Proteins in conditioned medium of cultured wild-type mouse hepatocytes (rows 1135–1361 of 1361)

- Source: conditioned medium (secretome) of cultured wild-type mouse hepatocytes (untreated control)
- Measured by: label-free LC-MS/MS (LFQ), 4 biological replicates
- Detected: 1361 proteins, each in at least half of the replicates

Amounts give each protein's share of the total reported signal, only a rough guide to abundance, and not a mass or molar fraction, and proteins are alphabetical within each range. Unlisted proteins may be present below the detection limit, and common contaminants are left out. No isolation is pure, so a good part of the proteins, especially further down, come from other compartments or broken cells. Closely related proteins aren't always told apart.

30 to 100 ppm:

| gene | protein name | usual location |
| --- | --- | --- |
| Adprs | ADP-ribosylhydrolase ARH3 | nucleus and cytoplasm |
| Aimp2 | Aminoacyl tRNA synthase complex-interacting multifunctional protein 2 | cytoplasm and cytosol |
| Arf4 | ADP-ribosylation factor 4 | Golgi and membrane |
| Capg | Macrophage-capping protein | nucleus and cytoplasm |
| Pabpn1 | Polyadenylate-binding protein 2 | cytoplasm and nucleus |
| Tcea1 | Transcription elongation factor A protein 1 | nucleus |

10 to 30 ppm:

| symbol | description | usual location |
| --- | --- | --- |
| Acot2 | Acyl-coenzyme A thioesterase 2, mitochondrial | mitochondrion |
| Acp5 | Tartrate-resistant acid phosphatase type 5 | lysosome |
| Adrm1 | Proteasomal ubiquitin receptor ADRM1 | cytoplasm and nucleus |
| Adss1 | Adenylosuccinate synthetase isozyme 1 | cytoplasm and membrane |
| Agrn | Agrin | synapse and cell membrane |
| Anxa11 | Annexin A11 | cytoplasm and melanosome |
| Anxa7 | Annexin A7 |  |
| Ap1g1 | AP-1 complex subunit gamma-1 | Golgi and cytoplasmic vesicle |
| Ap1m1 | AP-1 complex subunit mu-1 | Golgi and cytoplasmic vesicle |
| Aprt | Adenine phosphoribosyltransferase | cytoplasm |
| Asns | Asparagine synthetase [glutamine-hydrolyzing] |  |
| Bccip | BRCA2 and CDKN1A-interacting protein | nucleus and cytoplasm |
| Bola2 | BolA-like protein 2 | cytoplasm and nucleus |
| Brox | BRO1 domain-containing protein BROX | nucleus |
| Casp8 | Caspase-8 | cytoplasm and nucleus |
| Cbr3 | Carbonyl reductase [NADPH] 3 | cytoplasm |
| Cbx1 | Chromobox protein homolog 1 | nucleus |
| Ccs | Copper chaperone for superoxide dismutase | cytoplasm |
| Ces2c | Acylcarnitine hydrolase | microsome and endoplasmic reticulum |
| Chmp4b | Charged multivesicular body protein 4b | cytoplasm and cytosol |
| Ckb | Creatine kinase B-type | cytoplasm and cytosol |
| Cluh | Clustered mitochondria protein homolog | cytoplasm and cytoplasmic granule |
| Coasy | Bifunctional coenzyme A synthase | cytoplasm and mitochondrion |
| Cpe | Carboxypeptidase E | cytoplasmic vesicle and secretory vesicle |
| Csf1 | Macrophage colony-stimulating factor 1 | cell membrane and secreted |
| Csnk2a1 | Casein kinase II subunit alpha | nucleus |
| Ctsc | Dipeptidyl peptidase 1 | lysosome |
| Cyfip1/Cyfip2 | Cytoplasmic FMR1-interacting protein 1 | cytoplasm and perinuclear region |
| Cyp2d10 | Cytochrome P450 2D10 | endoplasmic reticulum and microsome membrane |
| Dcun1d1 | DCN1-like protein 1 | nucleus and cytoplasm |
| Ddx19a | ATP-dependent RNA helicase DDX19A | cytoplasm and nucleus |
| Denr | Density-regulated protein | cytoplasm |
| Dhx9 | ATP-dependent RNA helicase A | nucleus and nucleoplasm |
| Dlat | Dihydrolipoyllysine-residue acetyltransferase component of pyruvate dehydrogenase complex, mitochondrial | mitochondrion |
| Dlgap4 | Disks large-associated protein 4 | membrane |
| Dnajc8 | DnaJ homolog subfamily C member 8 | nucleus |
| Dnm1l | Dynamin-1-like protein | cytoplasm and cytosol |
| Dpyd | Dihydropyrimidine dehydrogenase [NADP(+)] | cytoplasm |
| Drg1 | Developmentally-regulated GTP-binding protein 1 | nucleus and cytoplasm |
| Dtd2 | D-aminoacyl-tRNA deacylase 2 | cytoplasm |
| Dync1li1 | Cytoplasmic dynein 1 light intermediate chain 1 | cytoplasm and chromosome |
| Dynlt3 | Dynein light chain Tctex-type 3 | nucleus and cytoplasm |
| Echdc2 | Enoyl-CoA hydratase domain-containing protein 2, mitochondrial | mitochondrion |
| Echdc3 | Enoyl-CoA hydratase domain-containing protein 3, mitochondrial | mitochondrion |
| Edf1 | Endothelial differentiation-related factor 1 | cytoplasm and nucleus |
| Eftud2 | 116 kDa U5 small nuclear ribonucleoprotein component | nucleus |
| Ehhadh | Peroxisomal bifunctional enzyme | peroxisome |
| Eif2b4 | Translation initiation factor eIF2B subunit delta | cytoplasm and cytosol |
| Eif2s3y | Eukaryotic translation initiation factor 2 subunit 3, Y-linked |  |
| Eif4a3 | Eukaryotic initiation factor 4A-III | nucleus and cytoplasm |
| Exosc4 | Exosome complex component RRP41 | cytoplasm and nucleus |
| Fam98b | Protein FAM98B | nucleus and cytoplasm |
| Fbxo6 | F-box only protein 6 | cytoplasm |
| Fen1 | Flap endonuclease 1 | nucleus and nucleolus |
| Fmr1 | Fragile X messenger ribonucleoprotein 1 | cytoplasm and cytoplasmic ribonucleoprotein granule |
| FRRS1 | Ferric-chelate reductase 1 | membrane |
| Galt | Galactose-1-phosphate uridylyltransferase |  |
| Gcn1 | Stalled ribosome sensor GCN1 | cytoplasm |
| Get3 | ATPase GET3 | cytoplasm and endoplasmic reticulum |
| Gldc | Glycine dehydrogenase (decarboxylating), mitochondrial | mitochondrion |
| Glrx | Glutaredoxin-1 | cytoplasm |
| Gnb1 | Guanine nucleotide-binding protein G(I)/G(S)/G(T) subunit beta-1 |  |
| Gne | Bifunctional UDP-N-acetylglucosamine 2-epimerase/N-acetylmannosamine kinase | cytoplasm and cytosol |
| Gorasp2 | Golgi reassembly-stacking protein 2 | Golgi and endoplasmic reticulum |
| Grb2 | Growth factor receptor-bound protein 2 | nucleus and cytoplasm |
| Gsdma/Gsdma2 | Gasdermin-A | cytoplasm and perinuclear region |
| Gstm5 | Glutathione S-transferase Mu 5 | cytoplasm |
| Gstm6 | Glutathione S-transferase Mu 6 | cytoplasm |
| Gstt3 | Glutathione S-transferase theta-3 | cytoplasm |
| H1-0 | Histone H1.0 | nucleus and chromosome |
| Hadhb | Trifunctional enzyme subunit beta, mitochondrial | mitochondrion and endoplasmic reticulum |
| Hdhd3 | Haloacid dehalogenase-like hydrolase domain-containing protein 3 |  |
| Hnrnpa0 | Heterogeneous nuclear ribonucleoprotein A0 | nucleus |
| Hnrnpm | Heterogeneous nuclear ribonucleoprotein M | nucleus |
| Hykk | Hydroxylysine kinase | cytoplasm |
| Iars2 | Isoleucine--tRNA ligase, mitochondrial | mitochondrion |
| Ifi35 | Interferon-induced 35 kDa protein homolog | cytoplasm and nucleus |
| Ilf2 | Interleukin enhancer-binding factor 2 | nucleus and nucleolus |
| Inpp1 | Inositol polyphosphate 1-phosphatase |  |
| Ipo9 | Importin-9 | cytoplasm and nucleus |
| Iqgap2 | Ras GTPase-activating-like protein IQGAP2 |  |
| L3hypdh | Trans-L-3-hydroxyproline dehydratase |  |
| Lgmn | Legumain | lysosome |
| Lrrc47 | Leucine-rich repeat-containing protein 47 |  |
| Lrrc59 | Leucine-rich repeat-containing protein 59 | microsome membrane and endoplasmic reticulum |
| Lsm3 | U6 snRNA-associated Sm-like protein LSm3 | nucleus |
| Macroh2a1 | Core histone macro-H2A.1 | nucleus and chromosome |
| Manba | Beta-mannosidase | lysosome |
| Mapk3 | Mitogen-activated protein kinase 3 | cytoplasm and nucleus |
| Mars1 | Methionine--tRNA ligase, cytoplasmic | cytoplasm and cytosol |
| Mcee | Methylmalonyl-CoA epimerase, mitochondrial | mitochondrion |
| Mcm4 | DNA replication licensing factor MCM4 | nucleus and chromosome |
| Mcts1/Mcts2 | Malignant T-cell-amplified sequence 1 | cytoplasm |
| Mmut | Methylmalonyl-CoA mutase, mitochondrial | mitochondrion and cytoplasm |
| Mybbp1a | Myb-binding protein 1A | nucleus and nucleolus |
| Napa | Alpha-soluble NSF attachment protein | cell membrane |
| Npm3 | Nucleoplasmin-3 | nucleus and nucleolus |
| Nudcd2 | NudC domain-containing protein 2 | chromosome and centromere |
| Nudt2 | Bis(5'-nucleosyl)-tetraphosphatase [asymmetrical] |  |
| Nudt7 | Peroxisomal coenzyme A diphosphatase NUDT7 | peroxisome |
| Ostf1 | Osteoclast-stimulating factor 1 | cytoplasm |
| Pfdn1 | Prefoldin subunit 1 |  |
| Pgp | Glycerol-3-phosphate phosphatase |  |
| Pir | Pirin | nucleus and cytoplasm |
| Pitpna | Phosphatidylinositol transfer protein alpha isoform | cytoplasm and nucleus |
| Plin2 | Perilipin-2 | membrane and lipid droplet |
| Plp1 | Myelin proteolipid protein | cell membrane and myelin membrane |
| Pmm2 | Phosphomannomutase 2 | cytoplasm |
| Ppih | Peptidyl-prolyl cis-trans isomerase H | nucleus and cytoplasm |
| Ppp1r12a | Protein phosphatase 1 regulatory subunit 12A | cytoplasm and cytoskeleton |
| Ppp1r2 | Protein phosphatase inhibitor 2 |  |
| Ppp6c | Serine/threonine-protein phosphatase 6 catalytic subunit | mitochondrion and cytoplasm |
| Prpsap1 | Phosphoribosyl pyrophosphate synthase-associated protein 1 |  |
| Prune1 | Exopolyphosphatase PRUNE1 | cytoplasm and nucleus |
| Psmb10 | Proteasome subunit beta type-10 | cytoplasm and nucleus |
| Purb | Transcriptional regulator protein Pur-beta | nucleus |
| Pygb | Glycogen phosphorylase, brain form |  |
| Rab14 | Ras-related protein Rab-14 | recycling endosome and early endosome membrane |
| Rabggta | Geranylgeranyl transferase type-2 subunit alpha |  |
| Rbbp9 | Serine hydrolase RBBP9 |  |
| Rbx1 | E3 ubiquitin-protein ligase RBX1 | cytoplasm and nucleus |
| Rexo2 | Oligoribonuclease, mitochondrial | mitochondrion and cytoplasm |
| Rigi | Antiviral innate immune response receptor RIG-I | cytoplasm and cell projection |
| Rnf213 | E3 ubiquitin-protein ligase RNF213 | cytoplasm and cytosol |
| Rnmt | mRNA cap guanine-N(7) methyltransferase | nucleus |
| Rpe | Ribulose-phosphate 3-epimerase |  |
| Rragc | Ras-related GTP-binding protein C | cytoplasm and nucleus |
| S100a13 | Protein S100-A13 | cytoplasm and secreted |
| Scfd1 | Sec1 family domain-containing protein 1 | cytoplasm and endoplasmic reticulum |
| Sds | L-serine dehydratase/L-threonine deaminase | cytoplasm |
| Sec23b | Protein transport protein Sec23B | cytoplasmic vesicle and copii-coated vesicle membrane |
| Sec24a | Protein transport protein Sec24A | cytoplasmic vesicle and copii-coated vesicle membrane |
| Septin10 | Septin-10 | cytoplasm and cytoskeleton |
| Serpina3k/Serpina3m | Serine protease inhibitor A3K | secreted |
| Shpk | Sedoheptulokinase | cytoplasm |
| Smc2 | Structural maintenance of chromosomes protein 2 | nucleus and cytoplasm |
| Smyd5 | Protein-lysine N-trimethyltransferase SMYD5 | cytoplasm |
| Snrpb2 | U2 small nuclear ribonucleoprotein B'' | nucleus |
| Snrpf | Small nuclear ribonucleoprotein F | cytoplasm and cytosol |
| Snx12 | Sorting nexin-12 | membrane |
| Snx3 | Sorting nexin-3 | early endosome and cytoplasmic vesicle |
| Snx9 | Sorting nexin-9 | cytoplasmic vesicle membrane and cell membrane |
| Srsf5 | Serine/arginine-rich splicing factor 5 | nucleus |
| Srxn1 | Sulfiredoxin-1 | cytoplasm |
| Ssu72 | RNA polymerase II subunit A C-terminal domain phosphatase SSU72 | nucleus and cytoplasm |
| Sumo1 | Small ubiquitin-related modifier 1 | nucleus and cytoplasm |
| Supt5h | Transcription elongation factor SPT5 | nucleus |
| Syne2 | Nesprin-2 | nucleus and sarcoplasmic reticulum membrane |
| Tbcb | Tubulin-folding cofactor B | cytoplasm and cytoskeleton |
| Timp2 | Metalloproteinase inhibitor 2 | secreted |
| Tiprl | TIP41-like protein | cytoplasm |
| Tmed10 | Transmembrane emp24 domain-containing protein 10 | endoplasmic reticulum and Golgi |
| Tnpo2 | Transportin-2 | cytoplasm and nucleus |
| Tra2a | Transformer-2 protein homolog alpha | nucleus |
| Trappc3 | Trafficking protein particle complex subunit 3 | Golgi and endoplasmic reticulum |
| Trnt1 | CCA tRNA nucleotidyltransferase 1, mitochondrial | mitochondrion and cytoplasm |
| Tsku | Tsukushi | secreted |
| Tsnax | Translin-associated protein X | cytoplasm and perinuclear region |
| Uap1l1 | UDP-N-acetylhexosamine pyrophosphorylase-like protein 1 |  |
| Uba5 | Ubiquitin-like modifier-activating enzyme 5 | cytoplasm and nucleus |
| Ube2h | Ubiquitin-conjugating enzyme E2 H |  |
| Ube2m | NEDD8-conjugating enzyme Ubc12 |  |
| Ublcp1 | Ubiquitin-like domain-containing CTD phosphatase 1 | nucleus |
| Uchl5 | Ubiquitin carboxyl-terminal hydrolase isozyme L5 | cytoplasm and nucleus |
| Urad | 2-oxo-4-hydroxy-4-carboxy-5-ureidoimidazoline decarboxylase | peroxisome |
| Usp7 | Ubiquitin carboxyl-terminal hydrolase 7 | nucleus and cytoplasm |
| Vbp1 | Prefoldin subunit 3 | cytoplasm and nucleus |
| Vdac1 | Non-selective voltage-gated ion channel VDAC1 | mitochondrion and cell membrane |
| Wars1 | Tryptophan--tRNA ligase, cytoplasmic | cytoplasm |
| Wdr82 | WD repeat-containing protein 82 | nucleus and chromosome |
| Xrcc6 | X-ray repair cross-complementing protein 6 | nucleus and chromosome |
| Yars1 | Tyrosine--tRNA ligase, cytoplasmic | cytoplasm and nucleus |
| Ykt6 | Synaptobrevin homolog YKT6 | cytoplasm and cytosol |
| Ythdf1/Ythdf2 | YTH domain-containing family protein 1 | cytoplasm and p-body |
| Zbtb8os | Protein archease |  |
| Zpr1 | Zinc finger protein ZPR1 | nucleus and cytoplasm |

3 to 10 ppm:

| gene name | description | usual location |
| --- | --- | --- |
| Abhd11 | sn-1-specific diacylglycerol lipase ABHD11 | mitochondrion |
| Acp6 | Lysophosphatidic acid phosphatase type 6 | mitochondrion |
| Acyp1 | Acylphosphatase-1 |  |
| Agt | Angiotensinogen | secreted |
| Alms1 | Centrosome-associated protein ALMS1 | cytoplasm and cytoskeleton |
| Amy1/Amy2a5 | Alpha-amylase 1 | secreted |
| Arsb | Arylsulfatase B | lysosome and cell surface |
| Bag6 | Large proline-rich protein BAG6 | cytoplasm and cytosol |
| Cdk4 | Cyclin-dependent kinase 4 | cytoplasm and nucleus |
| Ces1c | Carboxylesterase 1C | endoplasmic reticulum |
| Cnn2 | Calponin-2 |  |
| Ctla2a | Protein CTLA-2-alpha | secreted |
| Dcaf8 | DDB1- and CUL4-associated factor 8 | nucleus and cytoplasm |
| Dhx36 | ATP-dependent DNA/RNA helicase DHX36 | nucleus and cytoplasm |
| Eea1 | Early endosome antigen 1 | cytoplasm and early endosome membrane |
| Eif4g2 | Eukaryotic translation initiation factor 4 gamma 2 |  |
| Epdr1 | Mammalian ependymin-related protein 1 | lysosome and secreted |
| Exosc6 | Exosome complex component MTR3 | cytoplasm and nucleus |
| FAM120A | Constitutive coactivator of PPAR-gamma-like protein 1 | cytoplasm and cell membrane |
| Farp1 | FERM, ARHGEF and pleckstrin domain-containing protein 1 | cell membrane and synapse |
| Fuom | Fucose mutarotase |  |
| Gls2 | Glutaminase liver isoform, mitochondrial | mitochondrion |
| Gsdmd | Gasdermin-D | cytoplasm and cytosol |
| Hadha | Trifunctional enzyme subunit alpha, mitochondrial | mitochondrion |
| Hdgfl2/Hdgfl3 | Hepatoma-derived growth factor-related protein 2 | cytoplasm and nucleus |
| Hmgcs1 | Hydroxymethylglutaryl-CoA synthase, cytoplasmic | cytoplasm |
| Huwe1 | E3 ubiquitin-protein ligase HUWE1 | cytoplasm and nucleus |
| Mapk14 | Mitogen-activated protein kinase 14 | cytoplasm and nucleus |
| Mki67 | Proliferation marker protein Ki-67 | chromosome and nucleus |
| Nnmt | Nicotinamide N-methyltransferase | cytoplasm |
| Nrbp1 | Nuclear receptor-binding protein | cytoplasm and cell cortex |
| Oga | Protein O-GlcNAcase | cytoplasm and nucleus |
| Pgrmc1 | Membrane-associated progesterone receptor component 1 | microsome membrane and endoplasmic reticulum |
| Rnf114 | E3 ubiquitin-protein ligase RNF114 | cytoplasm and nucleus |
| Serpinb8 | Serpin B8 | cytoplasm |
| Sf3a2 | Splicing factor 3A subunit 2 | nucleus |
| Sgta | Small glutamine-rich tetratricopeptide repeat-containing protein alpha | cytoplasm and nucleus |
| Ssbp1 | Single-stranded DNA-binding protein, mitochondrial | mitochondrion |
| Tagln | Transgelin | cytoplasm |
| Tpd52l2 | Tumor protein D54 |  |
| Tpk1 | Thiamine pyrophosphokinase 1 |  |
| Ube2g2 | Ubiquitin-conjugating enzyme E2 G2 | endoplasmic reticulum and lipid droplet |
| Ubr4 | E3 ubiquitin-protein ligase UBR4 | cytoplasm and cytoskeleton |
| Ufd1 | Ubiquitin recognition factor in ER-associated degradation protein 1 | nucleus and cytoplasm |
| Usp4 | Ubiquitin carboxyl-terminal hydrolase 4 | cytoplasm and nucleus |